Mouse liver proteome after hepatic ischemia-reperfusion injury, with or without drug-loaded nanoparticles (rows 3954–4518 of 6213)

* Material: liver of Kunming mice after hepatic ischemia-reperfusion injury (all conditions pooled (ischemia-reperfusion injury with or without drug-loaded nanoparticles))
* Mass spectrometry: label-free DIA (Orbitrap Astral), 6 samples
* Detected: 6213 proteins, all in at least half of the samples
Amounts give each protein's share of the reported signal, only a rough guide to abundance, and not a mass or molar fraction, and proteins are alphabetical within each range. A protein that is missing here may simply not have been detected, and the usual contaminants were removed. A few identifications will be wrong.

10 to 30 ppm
* Aak1 AP2-associated protein kinase 1
* Abca3 Phospholipid-transporting ATPase ABCA3
* Abhd1 Protein ABHD1
* Abhd4 (Lyso)-N-acylphosphatidylethanolamine lipase
* Acbd6 Acyl-CoA-binding domain-containing protein 6
* Acp2 Lysosomal acid phosphatase
* Adap2 Arf-GAP with dual PH domain-containing protein 2
* Adck1 AarF domain-containing protein kinase 1
* Adgre1 Adhesion G protein-coupled receptor E1
* Afg1l AFG1-like ATPase
* Agpat5 1-acyl-sn-glycerol-3-phosphate acyltransferase epsilon
* Ak1 Adenylate kinase isoenzyme 1
* Akap12 A-kinase anchor protein 12
* Akap13 A-kinase anchor protein 13
* Akap8 A-kinase anchor protein 8
* Akap9 A-kinase anchor protein 9
* Alg12 Dol-P-Man:Man(7)GlcNAc(2)-PP-Dol alpha-1,6-mannosyltransferase
* Amy2a5 Pancreatic alpha-amylase 2a5
* Ang Angiogenin
* Ankmy2 Ankyrin repeat and MYND domain-containing protein 2
* Ankrd28 Serine/threonine-protein phosphatase 6 regulatory ankyrin repeat subunit A
* Ankzf1 tRNA endonuclease ANKZF1
* Ano10 Anoctamin-10
* Apod Apolipoprotein D
* Apof Apolipoprotein F
* Aqr RNA helicase aquarius
* Arap1 Arf-GAP with Rho-GAP domain, ANK repeat and PH domain-containing protein 1
* Arfgap3 ADP-ribosylation factor GTPase-activating protein 3
* Arhgap35 Rho GTPase-activating protein 35
* Arhgef18 Rho guanine nucleotide exchange factor 18
* Armc6 Armadillo repeat-containing protein 6
* Astn2 Astrotactin-2
* Atg5 Autophagy protein 5
* Atp2b4 Plasma membrane calcium-transporting ATPase 4
* Atp8b1 Phospholipid-transporting ATPase IC
* Atp9a Probable phospholipid-transporting ATPase IIA
* Atp9b Probable phospholipid-transporting ATPase IIB
* Atpaf1 ATP synthase mitochondrial F1 complex assembly factor 1
* Atxn3 Ataxin-3
* B1ARW8 Uncharacterized protein C1orf122 homolog
* B3gat3 Galactosylgalactosylxylosylprotein 3-beta-glucuronosyltransferase 3
* Bacc1 BPTF-associated chromatin complex component 1
* Bak1 Bcl-2 homologous antagonist/killer
* Basp1 Brain acid soluble protein 1
* Bcam Basal cell adhesion molecule
* Bcas3 BCAS3 microtubule associated cell migration factor
* Bco1 Beta,beta-carotene 15,15'-dioxygenase
* Bfar Bifunctional apoptosis regulator
* Bloc1s1 Biogenesis of lysosome-related organelles complex 1 subunit 1
* Bltp3b Bridge-like lipid transfer protein family member 3B
* Bmp2k BMP-2-inducible protein kinase
* Bnip2 BCL2/adenovirus E1B 19 kDa protein-interacting protein 2
* Bnip3l BCL2/adenovirus E1B 19 kDa protein-interacting protein 3-like
* Borcs5 BLOC-1-related complex subunit 5
* Bpifa2 BPI fold-containing family A member 2
* Brap BRCA1-associated protein
* Bri3bp BRI3-binding protein
* Bud31 Protein BUD31 homolog
* Bysl Bystin
* C1galt1 Glycoprotein-N-acetylgalactosamine 3-beta-galactosyltransferase 1
* C1galt1c1 C1GALT1-specific chaperone 1
* C1qb Complement C1q subcomponent subunit B
* C2 Complement C2
* Calcrl Calcitonin gene-related peptide type 1 receptor
* Cant1 Soluble calcium-activated nucleotidase 1
* Carnmt1 Carnosine N-methyltransferase
* Casp7 Caspase-7
* Cbl E3 ubiquitin-protein ligase CBL
* Ccdc167 Coiled-coil domain-containing protein 167
* Ccdc9 Coiled-coil domain-containing protein 9
* Ccz1 Vacuolar fusion protein CCZ1 homolog
* Cd300lg CMRF35-like molecule 9
* Cdadc1 Cytidine and dCMP deaminase domain-containing protein 1
* Cdc16 Cell division cycle protein 16 homolog
* Cdc42ep1 Cdc42 effector protein 1
* Cdc42ep4 Cdc42 effector protein 4
* Cdk9 Cyclin-dependent kinase 9
* Ceacam1 Cell adhesion molecule CEACAM1
* Cebpz CCAAT/enhancer-binding protein zeta
* Cfd Complement factor D
* Cfdp1 Craniofacial development protein 1
* Champ1 Chromosome alignment-maintaining phosphoprotein 1
* Chchd1 Small ribosomal subunit protein mS37
* Chchd6 MICOS complex subunit Mic25
* Chchd7 Coiled-coil-helix-coiled-coil-helix domain-containing protein 7
* Chid1 Chitinase domain-containing protein 1
* Chtop Chromatin target of PRMT1 protein
* Clasp1 CLIP-associating protein 1
* Clca3a1 Calcium-activated chloride channel regulator 3A-1
* Cldn1 Claudin-1
* Cnn2 Calponin-2
* Cnot10 CCR4-NOT transcription complex subunit 10
* Cnot11 CCR4-NOT transcription complex subunit 11
* Cnot3 CCR4-NOT transcription complex subunit 3
* Cnot9 CCR4-NOT transcription complex subunit 9
* Col1a1 Collagen alpha-1(I) chain
* Col1a2 Collagen alpha-2(I) chain
* Col4a1 Collagen alpha-1(IV) chain
* Commd6 COMM domain-containing protein 6
* Cox6a1 Cytochrome c oxidase subunit 6A1, mitochondrial
* Cpsf1 Cleavage and polyadenylation specificity factor subunit 1
* Cpsf3 Cleavage and polyadenylation specificity factor subunit 3
* Crls1 Cardiolipin synthase (CMP-forming)
* Crybb3 Beta-crystallin B3
* Ctdsp1 Carboxy-terminal domain RNA polymerase II polypeptide A small phosphatase 1
* Ctps1 CTP synthase 1
* Ctso Cathepsin O
* Cybb NADPH oxidase 2
* Cyp4a12a Cytochrome P450 4A12A
* Cyp7b1 Cytochrome P450 7B1
* D17h6s53e Uncharacterized protein C6orf47 homolog
* Dcaf13 DDB1- and CUL4-associated factor 13
* Dctn6 Dynactin subunit 6
* Ddhd2 Triacylglycerol hydrolase DDHD2
* Ddo D-aspartate oxidase
* Ddx24 ATP-dependent RNA helicase DDX24
* Ddx27 Probable ATP-dependent RNA helicase DDX27
* Ddx41 Probable ATP-dependent RNA helicase DDX41
* Ddx50 ATP-dependent RNA helicase DDX50
* Dffa DNA fragmentation factor subunit alpha
* Dhx30 ATP-dependent RNA helicase DHX30
* Diaph2 Protein diaphanous homolog 2
* Dicer1 Endoribonuclease Dicer
* Dmac2l ATP synthase subunit s, mitochondrial
* Dnaja4 DnaJ homolog subfamily A member 4
* Dnajc12 DnaJ homolog subfamily C member 12
* Dnlz DNL-type zinc finger protein
* Dock7 Dedicator of cytokinesis protein 7
* Dph1 2-(3-amino-3-carboxypropyl)histidine synthase subunit 1
* Dram2 DNA damage-regulated autophagy modulator protein 2
* Dyrk1a Dual specificity tyrosine-phosphorylation-regulated kinase 1A
* Ebna1bp2 Probable rRNA-processing protein EBP2
* Eef1akmt2 EEF1A lysine methyltransferase 2
* Ehd2 EH domain-containing protein 2
* Elovl1 Very long chain fatty acid elongase 1
* Elovl2 Very long chain fatty acid elongase 2
* Elp1 Elongator complex protein 1
* Elp2 Elongator complex protein 2
* Emg1 Ribosomal RNA small subunit methyltransferase NEP1
* Emilin1 EMILIN-1
* Enoph1 Enolase-phosphatase E1
* Enpp4 Bis(5'-adenosyl)-triphosphatase enpp4
* Epm2aip1 EPM2A-interacting protein 1
* Erbb3 Receptor tyrosine-protein kinase erbB-3
* Erbin Erbin
* Exoc8 Exocyst complex component 8
* Exosc4 Exosome complex component RRP41
* Exosc7 Exosome complex exonuclease RRP42
* Exosc9 Exosome complex component RRP45
* F12 Coagulation factor XII
* F13a1 Coagulation factor XIII A chain
* F8a1 40-kDa huntingtin-associated protein
* Fabp3 Fatty acid-binding protein, heart
* Fam107b Protein FAM107B
* Fam83h Protein FAM83H
* Fam91a1 Protein FAM91A1
* Fars2 Phenylalanine--tRNA ligase, mitochondrial
* Fastkd2 FAST kinase domain-containing protein 2, mitochondrial
* Fbln1 Fibulin-1
* Fbxl15 F-box/LRR-repeat protein 15
* Fcho2 F-BAR domain only protein 2
* Fdx2 Ferredoxin-2, mitochondrial
* Fer Tyrosine-protein kinase Fer
* Fmc1 Protein FMC1 homolog
* Fnbp1l Formin-binding protein 1-like
* Folr2 Folate receptor beta
* Foxk1 Forkhead box protein K1
* Fpgs Folylpolyglutamate synthase, mitochondrial
* Fpgt Fucose-1-phosphate guanylyltransferase
* Frg1 Protein FRG1
* Ftsj3 pre-rRNA 2'-O-ribose RNA methyltransferase FTSJ3
* Fundc2 FUN14 domain-containing protein 2
* Fv4 Retrovirus-related Env polyprotein from Fv-4 locus
* Galc Galactocerebrosidase
* Galnt1 Polypeptide N-acetylgalactosaminyltransferase 1
* Gbp1 Guanylate-binding protein 1
* Gbp4 Guanylate-binding protein 4
* Gch1 GTP cyclohydrolase 1
* Gde1 Glycerophosphodiester phosphodiesterase 1
* Gfra1 GDNF family receptor alpha-1
* Ghdc GH3 domain-containing protein
* Git1 ARF GTPase-activating protein GIT1
* Git2 ARF GTPase-activating protein GIT2
* Glmp Glycosylated lysosomal membrane protein
* Gmds GDP-mannose 4,6 dehydratase
* Gnaq Guanine nucleotide-binding protein G(q) subunit alpha
* Gnl3 Guanine nucleotide-binding protein-like 3
* Gnpat Dihydroxyacetone phosphate acyltransferase
* Gpat4 Glycerol-3-phosphate acyltransferase 4
* Gpcpd1 Glycerophosphocholine phosphodiesterase GPCPD1
* Gpkow G-patch domain and KOW motifs-containing protein
* Gpr180 Integral membrane protein GPR180
* Gprin3 G protein-regulated inducer of neurite outgrowth 3
* Gpx7 Glutathione peroxidase 7
* Grcc10 Protein C10
* Gsk3a Glycogen synthase kinase-3 alpha
* Gtf2b Transcription initiation factor IIB
* Gtf3c1 General transcription factor 3C polypeptide 1
* Gtpbp1 GTP-binding protein 1
* Gucy1b1 Guanylate cyclase soluble subunit beta-1
* H2-D1 H-2 class I histocompatibility antigen, D-P alpha chain
* H2ac21 Histone H2A type 2-B
* Hck Tyrosine-protein kinase HCK
* Heatr3 HEAT repeat-containing protein 3
* Hfe Hereditary hemochromatosis protein homolog
* Hgfac Hepatocyte growth factor activator serine protease
* Hlcs Biotin--protein ligase
* Hook1 Protein Hook homolog 1
* Hook2 Protein Hook homolog 2
* Hsdl1 Inactive hydroxysteroid dehydrogenase-like protein 1
* Hspb1 Heat shock protein beta-1
* Htt Huntingtin
* Hycc1 Hyccin
* Ibtk Inhibitor of Bruton tyrosine kinase
* Ifi44 Interferon-induced protein 44
* Igfals Insulin-like growth factor-binding protein complex acid labile subunit
* Igfbp1 Insulin-like growth factor-binding protein 1
* Igsf8 Immunoglobulin superfamily member 8
* Il1rap Interleukin-1 receptor accessory protein
* Immp2l Mitochondrial inner membrane protease subunit 2
* Imp4 U3 small nucleolar ribonucleoprotein protein IMP4
* Inpp5f Phosphatidylinositide phosphatase SAC2
* IntS13 Integrator complex subunit 13
* Ints7 Integrator complex subunit 7
* Iqcb1 IQ calmodulin-binding motif-containing protein 1
* Irgm2 Immunity-related GTPase family M protein 2
* Itch E3 ubiquitin-protein ligase Itchy
* Itga9 Integrin alpha-9
* Itprid2 Protein ITPRID2
* Iws1 Protein IWS1 homolog
* Jpt2 Jupiter microtubule associated homolog 2
* Kank3 KN motif and ankyrin repeat domain-containing protein 3
* Kif1c Kinesin-like protein KIF1C
* Krt19 Keratin, type I cytoskeletal 19
* Lamtor5 Ragulator complex protein LAMTOR5
* Las1l Ribosomal biogenesis protein LAS1L
* Ldlrap1 Low density lipoprotein receptor adapter protein 1
* Lipe Hormone-sensitive lipase
* Lnpep Leucyl-cystinyl aminopeptidase
* Lrrc8a Volume-regulated anion channel subunit LRRC8A
* Lsg1 Large subunit GTPase 1 homolog
* Ltn1 E3 ubiquitin-protein ligase listerin
* Ly75 Lymphocyte antigen 75
* Lyve1 Lymphatic vessel endothelial hyaluronic acid receptor 1
* Man1b1 Endoplasmic reticulum mannosyl-oligosaccharide 1,2-alpha-mannosidase
* Map2k6 Dual specificity mitogen-activated protein kinase kinase 6
* Map2k7 Dual specificity mitogen-activated protein kinase kinase 7
* Map7 Ensconsin
* Mapre2 Microtubule-associated protein RP/EB family member 2
* Marchf6 E3 ubiquitin-protein ligase MARCHF6
* Marco Macrophage receptor MARCO
* Mark3 MAP/microtubule affinity-regulating kinase 3
* Marveld1 MARVEL domain-containing protein 1
* Masp1 Mannan-binding lectin serine protease 1
* Mb Myoglobin
* Mbd2 Methyl-CpG-binding domain protein 2
* Mbd3 Methyl-CpG-binding domain protein 3
* Me2 NAD-dependent malic enzyme, mitochondrial
* Meaf6 Chromatin modification-related protein MEAF6
* Med30 Mediator of RNA polymerase II transcription subunit 30
* Mettl1 tRNA (guanine-N(7)-)-methyltransferase
* Micu1 Calcium uptake protein 1, mitochondrial
* Micu2 Calcium uptake protein 2, mitochondrial
* Mink1 Misshapen-like kinase 1
* Mios GATOR2 complex protein MIOS
* Mkrn1 E3 ubiquitin-protein ligase makorin-1
* Mkrn2 E3 ubiquitin-protein ligase makorin-2
* Mlkl Mixed lineage kinase domain-like protein
* Mrpl14 Large ribosomal subunit protein uL14m
* Mrpl34 Large ribosomal subunit protein bL34m
* Mrpl35 Large ribosomal subunit protein bL35m
* Mrpl54 Large ribosomal subunit protein mL54
* Mrps18c Small ribosomal subunit protein bS18m
* Mta1 Metastasis-associated protein MTA1
* Mtfr1l Mitochondrial fission regulator 1-like
* Mthfd1l Monofunctional C1-tetrahydrofolate synthase, mitochondrial
* Mthfsd Methenyltetrahydrofolate synthase domain-containing protein
* Mul1 Mitochondrial ubiquitin ligase activator of NFKB 1
* Naa25 N-alpha-acetyltransferase 25, NatB auxiliary subunit
* Naaa N-acylethanolamine-hydrolyzing acid amidase
* Naalad2 N-acetylated-alpha-linked acidic dipeptidase 2
* Nagpa N-acetylglucosamine-1-phosphodiester alpha-N-acetylglucosaminidase
* Ncbp2 Nuclear cap-binding protein subunit 2
* Ndc1 Nucleoporin NDC1
* Ndrg3 Protein NDRG3
* Ndst1 Bifunctional heparan sulfate N-deacetylase/N-sulfotransferase 1
* Necap2 Adaptin ear-binding coat-associated protein 2
* Nectin1 Nectin-1
* Nectin2 Nectin-2
* Nectin3 Nectin-3
* Nek9 Serine/threonine-protein kinase Nek9
* Neurl4 Neuralized-like protein 4
* Nfib Nuclear factor 1 B-type
* Nfkb1 Nuclear factor NF-kappa-B p105 subunit
* Nfyb Nuclear transcription factor Y subunit beta
* Niban1 Protein Niban 1
* Niban2 Protein Niban 2
* Nifk MKI67 FHA domain-interacting nucleolar phosphoprotein
* Nip7 60S ribosome subunit biogenesis protein NIP7 homolog
* Nmnat1 Nicotinamide/nicotinic acid mononucleotide adenylyltransferase 1
* Nmrk1 Nicotinamide riboside kinase 1
* Nol6 Nucleolar protein 6
* Nos1ap Carboxyl-terminal PDZ ligand of neuronal nitric oxide synthase protein
* Npl N-acetylneuraminate lyase
* Nrbf2 Nuclear receptor-binding factor 2
* Nrbp2 Nuclear receptor-binding protein 2
* Nsun4 5-cytosine rRNA methyltransferase NSUN4
* Nt5dc3 5'-nucleotidase domain-containing protein 3
* Ntpcr Cancer-related nucleoside-triphosphatase homolog
* Nubp1 Cytosolic Fe-S cluster assembly factor NUBP1
* Nufip2 FMR1-interacting protein NUFIP2
* Nup107 Nuclear pore complex protein Nup107
* Nup188 Nucleoporin NUP188
* Nup43 Nucleoporin Nup43
* Oas1a 2'-5'-oligoadenylate synthase 1A
* Oasl1 2'-5'-oligoadenylate synthase-like protein 1
* Ogfod3 2-oxoglutarate and iron-dependent oxygenase domain-containing protein 3
* Optn Optineurin
* Osbpl8 Oxysterol-binding protein-related protein 8
* Otud4 OTU domain-containing protein 4
* Oxct1 Succinyl-CoA:3-ketoacid coenzyme A transferase 1, mitochondrial
* Oxr1 Oxidation resistance protein 1
* P01660 Ig kappa chain V-III region PC 3741/TEPC 111
* Pacs1 Phosphofurin acidic cluster sorting protein 1
* Paf1 RNA polymerase II-associated factor 1 homolog
* Pafah1b3 Platelet-activating factor acetylhydrolase IB subunit alpha1
* Pald1 Paladin
* Pank4 4'-phosphopantetheine phosphatase
* Parp14 Protein mono-ADP-ribosyltransferase PARP14
* Paxbp1 PAX3- and PAX7-binding protein 1
* Pdcd2 Programmed cell death protein 2
* Pdcl3 Phosducin-like protein 3
* Pde4dip Myomegalin
* Pdf Peptide deformylase, mitochondrial
* Pdlim7 PDZ and LIM domain protein 7
* Pdzd11 PDZ domain-containing protein 11
* Peak1 Inactive tyrosine-protein kinase PEAK1
* Pex10 Peroxisome biogenesis factor 10
* Pfn2 Profilin-2
* Pglyrp2 N-acetylmuramoyl-L-alanine amidase
* Phactr4 Phosphatase and actin regulator 4
* Phaf1 Phagosome assembly factor 1
* Phykpl 5-phosphohydroxy-L-lysine phospho-lyase
* Pid1 PTB-containing, cubilin and LRP1-interacting protein
* Pigu GPI-anchor transamidase component PIGU
* Pih1d1 PIH1 domain-containing protein 1
* Pik3c3 Phosphatidylinositol 3-kinase catalytic subunit type 3
* Pik3r1 Phosphatidylinositol 3-kinase regulatory subunit alpha
* Pik3r4 Phosphoinositide 3-kinase regulatory subunit 4
* Pip4k2c Phosphatidylinositol 5-phosphate 4-kinase type-2 gamma
* Pla2g7 Platelet-activating factor acetylhydrolase
* Plcg1 1-phosphatidylinositol 4,5-bisphosphate phosphodiesterase gamma-1
* Plekhf2 Pleckstrin homology domain-containing family F member 2
* Plxnb1 Plexin-B1
* Pofut1 GDP-fucose protein O-fucosyltransferase 1
* Polr1e DNA-directed RNA polymerase I subunit RPA49
* Polr2h DNA-directed RNA polymerases I, II, and III subunit RPABC3
* Pomp Proteasome maturation protein
* Ppfia2 Liprin-alpha-2
* Ppfibp1 Liprin-beta-1
* Ppm1l Protein phosphatase 1L
* Ppp1r2 Protein phosphatase inhibitor 2
* Ppp2cb Serine/threonine-protein phosphatase 2A catalytic subunit beta isoform
* Ppp2r1b Serine/threonine-protein phosphatase 2A 65 kDa regulatory subunit A beta isoform
* Ppp4c Serine/threonine-protein phosphatase 4 catalytic subunit
* Ppp4r1 Serine/threonine-protein phosphatase 4 regulatory subunit 1
* Ppp4r2 Serine/threonine-protein phosphatase 4 regulatory subunit 2
* Ppwd1 Peptidylprolyl isomerase domain and WD repeat-containing protein 1
* Prg4 Proteoglycan 4
* Prkacb cAMP-dependent protein kinase catalytic subunit beta
* Prkag2 5'-AMP-activated protein kinase subunit gamma-2
* Proc Vitamin K-dependent protein C
* Prtn3 Myeloblastin
* Psmd10 26S proteasome non-ATPase regulatory subunit 10
* Ptcd2 Pentatricopeptide repeat-containing protein 2, mitochondrial
* Ptdss1 Phosphatidylserine synthase 1
* Ptpn23 Tyrosine-protein phosphatase non-receptor type 23
* Ptprd Receptor-type tyrosine-protein phosphatase delta
* Ptprj Receptor-type tyrosine-protein phosphatase eta
* Ptrhd1 Putative peptidyl-tRNA hydrolase PTRHD1
* Pum3 Pumilio homolog 3
* Pus10 tRNA pseudouridine synthase Pus10
* Pusl1 tRNA pseudouridine synthase-like 1
* Pycr2 Pyrroline-5-carboxylate reductase 2
* Q6PIU9 Uncharacterized protein FLJ45252 homolog
* Q80WR5 UPF0688 protein C1orf174 homolog
* Q9CRC3 UPF0235 protein C15orf40 homolog
* Q9D9H8 Mitochondrial protein C2orf69 homolog
* Qrsl1 Glutamyl-tRNA(Gln) amidotransferase subunit A, mitochondrial
* Rab13 Ras-related protein Rab-13
* Rab3d Ras-related protein Rab-3D
* Rab3gap2 Rab3 GTPase-activating protein non-catalytic subunit
* Rab3ip Rab-3A-interacting protein
* Rab8b Ras-related protein Rab-8B
* Rabep2 Rab GTPase-binding effector protein 2
* Rabgap1 Rab GTPase-activating protein 1
* Rabif Guanine nucleotide exchange factor MSS4
* Rabl3 Rab-like protein 3
* Ralb Ras-related protein Ral-B
* Rap2a Ras-related protein Rap-2a
* Raver1 Ribonucleoprotein PTB-binding 1
* Rbm15 RNA-binding protein 15
* Rcsd1 CapZ-interacting protein
* Rdh5 Retinol dehydrogenase 5
* Relch RAB11-binding protein RELCH
* Rhob Rho-related GTP-binding protein RhoB
* Rilp Rab-interacting lysosomal protein
* Rint1 RAD50-interacting protein 1
* Rnf123 E3 ubiquitin-protein ligase RNF123
* Rnf135 E3 ubiquitin-protein ligase RNF135
* Rnf181 E3 ubiquitin-protein ligase RNF181
* Rnf20 E3 ubiquitin-protein ligase BRE1A
* Rnf214 RING finger protein 214
* Rp2 Protein XRP2
* Rpa3 Replication protein A 14 kDa subunit
* Rps6kb2 Ribosomal protein S6 kinase beta-2
* Rrp12 RRP12-like protein
* Rrp9 U3 small nucleolar RNA-interacting protein 2
* RtcA RNA 3'-terminal phosphate cyclase
* Rtf1 RNA polymerase-associated protein RTF1 homolog
* Saa3 Serum amyloid A-3 protein
* Saysd1 SAYSvFN domain-containing protein 1
* Scyl1 N-terminal kinase-like protein
* Sdhaf2 Succinate dehydrogenase assembly factor 2, mitochondrial
* Sec11c Signal peptidase complex catalytic subunit SEC11C
* Selenok Selenoprotein K
* Serinc1 Serine incorporator 1
* Shroom1 Protein Shroom1
* Sidt2 SID1 transmembrane family member 2
* Siglec1 Sialoadhesin
* Sik3 Serine/threonine-protein kinase SIK3
* Slc10a5 Sodium/bile acid cotransporter 5
* Slc12a2 Solute carrier family 12 member 2
* Slc12a7 Solute carrier family 12 member 7
* Slc20a2 Sodium-dependent phosphate transporter 2
* Slc25a46 Mitochondrial outer membrane protein SLC25A46
* Slc25a51 Mitochondrial nicotinamide adenine dinucleotide transporter SLC25A51
* Slc30a9 Proton-coupled zinc antiporter SLC30A9, mitochondrial
* Slc35f6 Solute carrier family 35 member F6
* Slc47a1 Multidrug and toxin extrusion protein 1
* Slc7a6os Probable RNA polymerase II nuclear localization protein SLC7A6OS
* Slc9a1 Sodium/hydrogen exchanger 1
* Smad2 Mothers against decapentaplegic homolog 2
* Smarca2 SWI/SNF-related matrix-associated actin-dependent regulator of chromatin subfamily A member 2
* Smarcd2 SWI/SNF-related matrix-associated actin-dependent regulator of chromatin subfamily D member 2
* Smarce1 SWI/SNF-related matrix-associated actin-dependent regulator of chromatin subfamily E member 1
* Smc4 Structural maintenance of chromosomes protein 4
* Smim12 Small integral membrane protein 12
* Snapin SNARE-associated protein Snapin
* Snrpd3 Small nuclear ribonucleoprotein Sm D3
* Snx17 Sorting nexin-17
* Sp100 Nuclear autoantigen Sp-100
* Sptlc2 Serine palmitoyltransferase 2
* Srpk1 SRSF protein kinase 1
* Srrm1 Serine/arginine repetitive matrix protein 1
* Ssbp3 Single-stranded DNA-binding protein 3
* Ssu72 RNA polymerase II subunit A C-terminal domain phosphatase SSU72
* St3gal5 Lactosylceramide alpha-2,3-sialyltransferase
* Stam Signal transducing adapter molecule 1
* Stam2 Signal transducing adapter molecule 2
* Stfa1 Stefin-1
* Stk11 Serine/threonine-protein kinase STK11
* Stk16 Serine/threonine-protein kinase 16
* Stk38l Serine/threonine-protein kinase 38-like
* Strbp Spermatid perinuclear RNA-binding protein
* Strip1 Striatin-interacting protein 1
* Stub1 E3 ubiquitin-protein ligase CHIP
* Sult2a1 Sulfotransferase 2A1
* Sun2 SUN domain-containing protein 2
* Supt6h Transcription elongation factor SPT6
* Syne1 Nesprin-1
* Szrd1 SUZ RNA-binding domain-containing
* Tacc1 Transforming acidic coiled-coil-containing protein 1
* Taok1 Serine/threonine-protein kinase TAO1
* Tars3 Threonine--tRNA ligase 2, cytoplasmic
* Tax1bp1 Tax1-binding protein 1 homolog
* Tax1bp3 Tax1-binding protein 3
* Tbc1d22a TBC1 domain family member 22A
* Tbc1d5 TBC1 domain family member 5
* Tbc1d9b TBC1 domain family member 9B
* Tbcd Tubulin-specific chaperone D
* Tbck TBC domain-containing protein kinase-like protein
* Tbl3 Transducin beta-like protein 3
* Tcn2 Transcobalamin-2
* Tdp2 Tyrosyl-DNA phosphodiesterase 2
* Tdrd7 Tudor domain-containing protein 7
* Tep1 Telomerase protein component 1
* Tfcp2 Alpha-globin transcription factor CP2
* Tfip11 Tuftelin-interacting protein 11
* Thnsl1 Threonine synthase-like 1
* Thoc5 THO complex subunit 5 homolog
* Timd4 T-cell immunoglobulin and mucin domain-containing protein 4
* Timm10b Mitochondrial import inner membrane translocase subunit Tim10 B
* Timm29 Mitochondrial import inner membrane translocase subunit Tim29
* Tmed3 Transmembrane emp24 domain-containing protein 3
* Tmem165 Putative divalent cation/proton antiporter TMEM165
* Tmem176b Transmembrane protein 176B
* Tmem186 Transmembrane protein 186
* Tmem97 Sigma intracellular receptor 2
* Tomm20 Mitochondrial import receptor subunit TOM20 homolog
* Tor1a Torsin-1A
* Tor1b Torsin-1B
* Tor2a Torsin-2A
* Tppp Tubulin polymerization-promoting protein
* Tprkb EKC/KEOPS complex subunit Tprkb
* Trappc1 Trafficking protein particle complex subunit 1
* Trappc4 Trafficking protein particle complex subunit 4
* Trappc5 Trafficking protein particle complex subunit 5
* Trex1 Three-prime repair exonuclease 1
* Triap1 TP53-regulated inhibitor of apoptosis 1
* Trim56 E3 ubiquitin-protein ligase TRIM56
* Trmt1l tRNA (guanine(27)-N(2))-dimethyltransferase
* Trmu Mitochondrial tRNA-specific 2-thiouridylase 1
* Tsc22d3 TSC22 domain family protein 3
* Tspan31 Tetraspanin-31
* Tsr2 Pre-rRNA-processing protein TSR2 homolog
* Ttyh2 Protein tweety homolog 2
* Tubg1 Tubulin gamma-1 chain
* Tut7 Terminal uridylyltransferase 7
* Twf2 Twinfilin-2
* Txnl4a Thioredoxin-like protein 4A
* Uap1l1 UDP-N-acetylhexosamine pyrophosphorylase-like protein 1
* Ubac1 Ubiquitin-associated domain-containing protein 1
* Ube2a Ubiquitin-conjugating enzyme E2 A
* Ubqln2 Ubiquilin-2
* Uckl1 Uridine-cytidine kinase-like 1
* Uevld Ubiquitin-conjugating enzyme E2 variant 3
* Unc119b Protein unc-119 homolog B
* Unc93b1 Protein unc-93 homolog B1
* Upp1 Uridine phosphorylase 1
* Uqcc1 Ubiquinol-cytochrome c reductase complex assembly factor 1
* Usp16 Ubiquitin carboxyl-terminal hydrolase 16
* Usp39 Ubiquitin carboxyl-terminal hydrolase 39
* Vasp Vasodilator-stimulated phosphoprotein
* Vav1 Proto-oncogene vav
* Vav2 Guanine nucleotide exchange factor VAV2
* Vps13a Intermembrane lipid transfer protein VPS13A
* Vps33a Vacuolar protein sorting-associated protein 33A
* Vps51 Vacuolar protein sorting-associated protein 51 homolog
* Vps52 Vacuolar protein sorting-associated protein 52 homolog
* Vps53 Vacuolar protein sorting-associated protein 53 homolog
* Vwf von Willebrand factor
* Washc3 WASH complex subunit 3
* Wdr12 Ribosome biogenesis protein WDR12
* Wdr33 pre-mRNA 3' end processing protein WDR33
* Wdr48 WD repeat-containing protein 48
* Wipf1 WAS/WASL-interacting protein family member 1
* Wipi1 WD repeat domain phosphoinositide-interacting protein 1
* Wnk1 Serine/threonine-protein kinase WNK1
* Xpo5 Exportin-5
* Yipf5 Protein YIPF5
* Ythdc2 3'-5' RNA helicase YTHDC2
* Yy1 Transcriptional repressor protein YY1
* Zbp1 Z-DNA-binding protein 1
* Zbtb7a Zinc finger and BTB domain-containing protein 7A
* Zc3h14 Zinc finger CCCH domain-containing protein 14
* Zc3h18 Zinc finger CCCH domain-containing protein 18
* Zc3h4 Zinc finger CCCH domain-containing protein 4
* Zfand1 AN1-type zinc finger protein 1
* Zfand6 AN1-type zinc finger protein 6
* Zfp36l1 mRNA decay activator protein ZFP36L1
* Zfpl1 Zinc finger protein-like 1
* Zfyve21 Zinc finger FYVE domain-containing protein 21
* Znf638 Zinc finger protein 638
* Zzef1 Zinc finger ZZ-type and EF-hand domain-containing protein 1